Title: MRPL1 (Large ribosomal subunit protein uL1m) in Saccharomyces cerevisiae [Q04599]

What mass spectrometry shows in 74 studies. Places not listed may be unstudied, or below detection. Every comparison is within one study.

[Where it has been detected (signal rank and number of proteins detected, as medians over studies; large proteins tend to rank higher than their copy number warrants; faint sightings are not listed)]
colonies  #1000 of 2500 (1 study)
meiotic cells  #1200 of 2600 (1 study)
cultured cells  #1500 of 3500 (59 studies, middle half 1300 to 1800)

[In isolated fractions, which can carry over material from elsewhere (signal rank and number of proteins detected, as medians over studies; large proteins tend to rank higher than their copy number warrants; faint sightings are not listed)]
cultured cells, mitochondria  #290 of 2600 (7 studies, 170 to 630)
cultured cells, nucleus  #590 of 3300 (1 study)
cultured cells, vacuoles  #580 of 2100 (1 study)
cultured cells, 1,000 g pellet  #910 of 3900 (1 study)
cultured cells, 3,000 g pellet  #940 of 3900 (1 study)

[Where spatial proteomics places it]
mitochondrion  yeast cells

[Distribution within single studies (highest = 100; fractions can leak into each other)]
fractions of cultured cells: 1,000 g pellet 100, 3,000 g pellet 92, 6,000 g pellet 25

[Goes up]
ethanol vs glucose as carbon source, wild type — Saccharomyces cerevisiae cells — 2× (n=4)

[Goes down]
46 °C for 30 min vs 25 °C — soluble fraction of Saccharomyces cerevisiae cultures — quantified only in 25 °C (n=3)
nitrogen limitation (C/N 50) vs carbon limitation — Saccharomyces cerevisiae chemostat cultures at dilution rate 0.2 per hour — 1.6× (n=2)
nitrogen limitation (C/N 115) vs carbon limitation — Saccharomyces cerevisiae chemostat cultures at dilution rate 0.2 per hour — 1.7× (n=2)
ups1Δ vs wild type — Saccharomyces cerevisiae cells grown in synthetic complete glucose medium — 2.1× (n=4)
42 °C for 60 min vs 25 °C, Hsf1-depleted Msn2/4-deleted cells — Saccharomyces cerevisiae cells — 1.8× (n=3)
37 °C for 60 min vs 25 °C, Hsf1-depleted Msn2/4-deleted cells — Saccharomyces cerevisiae cells — 1.8× (n=3)
2 h recovery vs YPE growth, wild type — Saccharomyces cerevisiae cells — 1.5× (n=3)
10 h vs 0 h in sporulation medium — diploid SK1 budding yeast cells — 1.9× (n=3)
37 °C vs 23 °C in wild type — mitochondria isolated from Saccharomyces cerevisiae YPH499 cells — 1.8× (n=4)

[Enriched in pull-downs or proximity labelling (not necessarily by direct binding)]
HA-PUB1 WT pull-down vs background control pull-down — anti-HA pull-downs from Saccharomyces cerevisiae cell lysates — 100× (n=5)
HA-PUB1 mutant N pull-down vs background control pull-down — anti-HA pull-downs from Saccharomyces cerevisiae cell lysates — 8.7× (n=5)
Dhh1-TAP pull-down vs total extract — TAP-tag purifications from Saccharomyces cerevisiae cells vs total protein extract of Saccharomyces cerevisiae cells — quantified only in Dhh1 pull-down (n=3)
Prp43-TAP pull-down vs untagged control pull-down — TAP pull-downs from Saccharomyces cerevisiae BY4741 cells grown in YPD — quantified only in Prp43-TAP (n=4)
FLAG-tagged Jlp2 pull-down vs HA-tagged Jlp2 control — anti-FLAG pull-downs from Saccharomyces cerevisiae cells — 13× (n=4)